Proteins co-purifying with SWN-GFP from Arabidopsis thaliana inflorescences

SWINGER (SWN, also called EZA1) is an Enhancer of zeste homolog that acts as a catalytic subunit of Polycomb Repressive Complex 2 (PRC2), the H3K27me3 methyltransferase, partly redundantly with CLF. SWN fused to GFP under its own promoter was expressed in a swn mutant, immunoprecipitated with anti-GFP beads from whole inflorescences, and compared with pull-downs from wild-type plants without GFP.

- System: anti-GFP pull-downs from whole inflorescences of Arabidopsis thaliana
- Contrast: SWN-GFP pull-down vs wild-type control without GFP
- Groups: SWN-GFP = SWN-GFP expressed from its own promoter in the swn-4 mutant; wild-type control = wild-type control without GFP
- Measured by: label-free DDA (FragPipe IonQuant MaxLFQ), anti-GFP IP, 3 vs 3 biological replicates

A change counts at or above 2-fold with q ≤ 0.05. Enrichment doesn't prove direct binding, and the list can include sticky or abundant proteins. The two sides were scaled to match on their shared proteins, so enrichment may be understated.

Of 58 proteins compared, 11 were enriched.

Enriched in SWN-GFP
symbol	description	fold_change	same_direction_in
FLR1	Leucine-rich repeat protein FLOR 1	2.4×	3/3

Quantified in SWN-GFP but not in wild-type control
gene	protein	replicates_detected
FIE	Polycomb group protein FERTILIZATION-INDEPENDENT ENDOSPERM	3/3
EZA1	Histone-lysine N-methyltransferase EZA1	3/3
MSI1	Histone-binding protein MSI1	3/3
VIL2	VIN3-like protein 2	3/3
EMF2	Polycomb group protein EMBRYONIC FLOWER 2	3/3
VRN2	Polycomb group protein VERNALIZATION 2	3/3
VIL1	VIN3-like protein 1	3/3
LHP1	Chromo domain-containing protein LHP1	3/3
EMF1	Protein EMBRYONIC FLOWER 1	3/3
F25L23_290	At3g59430	3/3

The bait appears under its alternative name EZA1, and it brings down the core PRC2 subunits FIE and MSI1 along with VRN2 and EMF2, two of the alternative Su(z)12-type subunits. The VIN3-like PHD proteins VIL1 and VIL2 and the PRC1-linked factors LHP1 and EMF1 are also recovered. The controls carry no GFP, so nonspecific binders of GFP or beads cannot be ruled out.